== Oxaloacetic acid ==

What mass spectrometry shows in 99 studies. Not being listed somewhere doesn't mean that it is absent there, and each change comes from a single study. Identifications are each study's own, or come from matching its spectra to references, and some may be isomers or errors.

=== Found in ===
- blood plasma (Homo sapiens): 7 studies
- blood serum (Homo sapiens): 5 studies
- liver (Mus musculus): 4 studies
- left ventricle (Homo sapiens): 3 studies
- heart (Mus musculus): 3 studies
- blood serum (Mus musculus): 3 studies
- blood plasma (Rattus norvegicus): 3 studies
- platelets (Homo sapiens): 2 studies
- cerebrospinal fluid (Homo sapiens): 2 studies
- right ventricle (Homo sapiens): 2 studies
- skeletal muscle (Mus musculus): 2 studies
- lung (Mus musculus): 2 studies
- kidney (Mus musculus): 2 studies
- heart ventricle (Mus musculus): 2 studies
- bone marrow-derived macrophages (Mus musculus): 2 studies
- liver (Rattus norvegicus): 2 studies
- urine (Rattus norvegicus): 2 studies
- cultured cells (Saccharomyces cerevisiae): 2 studies
- blood serum (Canis lupus familiaris): 1 study
- whole body (Drosophila melanogaster): 1 study
- whole body (Drosophila pseudoobscura): 1 study
- whole body (Drosophila sechellia): 1 study
- whole body (Drosophila simulans): 1 study
- fruit (Eriobotrya japonica): 1 study
- urine (Homo sapiens): 1 study
- lung fibroblasts (Homo sapiens): 1 study
- DIPG cells (Homo sapiens): 1 study
- liver (Homo sapiens): 1 study
- NCI/ADR-RES cells (Homo sapiens): 1 study
- CAR T cells (Homo sapiens): 1 study
- induced neurons (Homo sapiens): 1 study
- BIN-67 cells (Homo sapiens): 1 study
- feces (Homo sapiens): 1 study
- SGBS cells (Homo sapiens): 1 study
- SGBS adipocytes (Homo sapiens): 1 study
- BT-474 cells (Homo sapiens): 1 study
- U2OS cells (Homo sapiens): 1 study
- CAL-120 cells (Homo sapiens): 1 study
- HCC1806 cells (Homo sapiens): 1 study
- MCF7 cells (Homo sapiens): 1 study
- MDA-MB-231 cells (Homo sapiens): 1 study
- MDA-MB-468 cells (Homo sapiens): 1 study
- MDA-MB-453 cells (Homo sapiens): 1 study
- HEK293 cells (Homo sapiens): 1 study
- MIA PaCa-2 cells (Homo sapiens): 1 study
- HEK293T cells (Homo sapiens): 1 study
- red blood cells (Homo sapiens with Babesia divergens): 1 study
- A-498 cells (Homo sapiens): 1 study
- UMRC-2 cells (Homo sapiens): 1 study
- UMRC-6 cells (Homo sapiens): 1 study
- red blood cells (Homo sapiens): 1 study
- right atrium (Homo sapiens): 1 study
- lymphoblastoid cell lines (Homo sapiens): 1 study
- iPSC-derived forebrain neurons (Homo sapiens): 1 study
- iPSC-derived forebrain excitatory neurons (Homo sapiens): 1 study
- liver (Macaca fascicularis): 1 study
- blood serum (Macaca fascicularis): 1 study
- hepatic portal vein serum (Macaca fascicularis): 1 study
- bone marrow (Mus musculus): 1 study
- gastrocnemius muscle (Mus musculus): 1 study
- spinal cord (Mus musculus): 1 study
- quadriceps muscle (Mus musculus): 1 study
- cecal contents (Mus musculus): 1 study
- macrophages (Mus musculus): 1 study
- macrophages (Mus musculus with Homo sapiens): 1 study
- peritoneal macrophages (Mus musculus): 1 study
- red blood cells (Mus musculus): 1 study
- duodenum (Mus musculus): 1 study
- colon (Mus musculus): 1 study
- spleen (Mus musculus): 1 study
- skeletal muscle (tibialis anterior) (Mus musculus): 1 study
- skeletal muscle (upper arm) (Mus musculus): 1 study
- hematopoietic stem and progenitor cells (Mus musculus): 1 study
- subcutaneous adipose tissue (Mus musculus): 1 study
- CD8+ T cells (Mus musculus): 1 study
- tumor-associated myeloid cells (Mus musculus): 1 study
- peripheral blood mononuclear cells (Mus musculus): 1 study
- liver macrophages (Mus musculus): 1 study
- 3T3-L1 cells (Mus musculus): 1 study
- spleen B cells (Mus musculus): 1 study
- bone marrow-derived macrophages (Mus musculus with Escherichia coli): 1 study
- extensor digitorum longus muscle (Mus musculus): 1 study
- soleus muscle (Mus musculus): 1 study
- lung tumor-derived cell lines (Mus musculus): 1 study
- bone marrow-derived macrophages (Mus musculus with Mycobacterium tuberculosis): 1 study
- T cells (Mus musculus): 1 study
- blood plasma (Mus musculus): 1 study
- infected red blood cells (Plasmodium falciparum with Homo sapiens): 1 study
- cerebral cortex (Rattus norvegicus): 1 study
- right atrium (Rattus norvegicus): 1 study
- blood plasma (Sus scrofa): 1 study
- flag leaf (Triticum aestivum): 1 study
- tadpole (Xenopus tropicalis): 1 study
- tail (Xenopus tropicalis): 1 study
- leaf (Zea mays): 1 study
- kernel (Zea mays): 1 study

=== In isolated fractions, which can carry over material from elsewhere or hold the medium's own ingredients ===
- LNCaP cells, culture medium (Homo sapiens): 1 study
- culture medium (Homo sapiens): 1 study
- cardiac fibroblasts, culture medium (Homo sapiens): 1 study
- BT-474 cells, culture medium (Homo sapiens): 1 study
- culture medium (Mus musculus): 1 study
- reactor water, culture medium (microbial community): 1 study

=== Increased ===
- immediately after 90-minute run vs before run — plasma of young adult volunteers — 1.7× (n=19)
- 60 min after 90-minute run vs before run — plasma of young adult volunteers — 1.8× (n=19)
- 10 Gy irradiation vs no irradiation, both iron-infused — heart of adult mice — 1.8× (n=5)
- Rev-erbα/β cardiomyocyte knockout vs wild type, both on high-fat high-sucrose diet — heart ventricle of male mice — 2× (n=3)
- TCDD (30 µg/kg) vs vehicle in PkmΔDRE mice — liver of male Pkm DRE-deletion (PkmΔDRE) mice — 1.9× (n=5)
- 0.1 uM doxorubicin (48 h) vs untreated — human MCF-7 cells — 1.8× (n=5)
- once-weekly prednisone vs vehicle — quadriceps muscle of 6-month-old male DBA/2J-mdx mice — 2.9× (n=3)
- Babesia divergens infection vs uninfected — human A+ erythrocyte cultures (pellets) — quantified only in Infected RBC (n=3)
- day 6 vs day 0 of adipogenic differentiation — human SGBS cells during adipogenic differentiation — 3.1× (n=6)
- day 9 vs day 0 of adipogenic differentiation — human SGBS cells during adipogenic differentiation — 2.6× (n=6)
- day 12 vs day 0 of adipogenic differentiation — human SGBS cells during adipogenic differentiation — 2.4× (n=6)
- MINCH vs no plasticizer, both with GW9662 — human SGBS cells differentiated into adipocytes in culture (intracellular extracts) — 1.8× (n=4)
- rosiglitazone vs no rosiglitazone, both with GW9662 — human SGBS cells differentiated into adipocytes in culture (intracellular extracts) — 1.6× (n=4)
- rosiglitazone vs untreated differentiation — human SGBS cells differentiated in culture into adipocytes — 12× (n=4)

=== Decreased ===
- fluoxetine vs saline, in chronically stressed rats — plasma of adult male Sprague-Dawley rats — 2.7× (n=8)
- albiflorin vs saline, in chronically stressed rats — plasma of adult male Sprague-Dawley rats — 1.9× (n=8)
- 5 uM TVB-3166 vs untreated — human BT-474 breast cancer cells — 1.6× (n=3)
- 0.05 µM rotenone vs untreated (24 h) — human BT-474 breast cancer cells — 9.9× (n=3)
- 0.1 µM rotenone vs untreated (24 h) — human BT-474 breast cancer cells — 24× (n=3)
- 1 µM rotenone vs untreated (24 h) — human BT-474 breast cancer cells — 76× (n=3)
- 2 µM rotenone vs untreated (24 h) — human BT-474 breast cancer cells — 16× (n=3); this study has 3 more such comparisons
- 1 µM Fasnall vs vehicle — human BT-474 breast cancer cells — 2× (n=3)
- 5 µM Fasnall vs vehicle — human BT-474 breast cancer cells — 8× (n=3)
- 10 µM Fasnall vs vehicle — human BT-474 breast cancer cells — 28× (n=3)
- 20 µM Fasnall vs vehicle — human BT-474 breast cancer cells — 77× (n=3)
- 40 µM Fasnall vs vehicle — human BT-474 breast cancer cells — 42× (n=3)
- 5 uM Fasnall vs untreated — human BT-474 breast cancer cells (intracellular metabolites) — 4.6× (n=3)
- 40 uM Fasnall vs untreated — human BT-474 breast cancer cells (intracellular metabolites) — 10× (n=3)
- 5 mM dimethylmalonate vs untreated — human BT-474 breast cancer cells (intracellular metabolites) — 6.9× (n=3)
- 6 h after SAM withdrawal vs 0 h — SAM1 SAM2 double-knockout Saccharomyces cerevisiae cells (CEN.PK) — 3.3× (n=3)
- high temperature vs control temperature, 7 days — flag leaves of bread wheat cultivar Sonalika — 1.8× (n=6)
- fragile X syndrome vs isogenic control — human iPSC-derived forebrain excitatory neurons after 4 weeks of maturation — 2.8× (n=3)
- ischaemic cardiomyopathy with diabetes vs healthy donors — left ventricular myocardium of adult humans — 1.6× (n=14)
- GalNAc-siChREBP vs GalNAc-siCtrl — liver of male obese-prone CD Sprague Dawley rats fed a high-fat/high-sucrose diet — 1.8× (n=4)
- day 3 vs day 0 of adipogenic differentiation — human SGBS cells during adipogenic differentiation — 2.3× (n=6)
- E8I-Cre ATF4 transgene expression vs no-Cre control — CD3/CD28-activated OT-1 T cells from mouse splenocytes — 6.1× (n=4)